# Actin-associated protein FAM107A (FAM3D), Sus scrofa

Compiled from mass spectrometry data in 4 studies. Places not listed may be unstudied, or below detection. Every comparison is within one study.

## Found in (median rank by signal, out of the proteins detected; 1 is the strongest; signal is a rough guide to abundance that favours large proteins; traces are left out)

sperm  #520 of 1500 (2 studies, 290 to 760)
sperm  #950 of 1700 (1 study)

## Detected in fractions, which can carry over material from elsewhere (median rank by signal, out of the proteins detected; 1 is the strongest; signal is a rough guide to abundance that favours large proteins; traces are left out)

gastric parietal cells, stimulation-associated vesicles  #110 of 2400 (1 study)
gastric parietal cells, tubulovesicles  #570 of 2400 (1 study)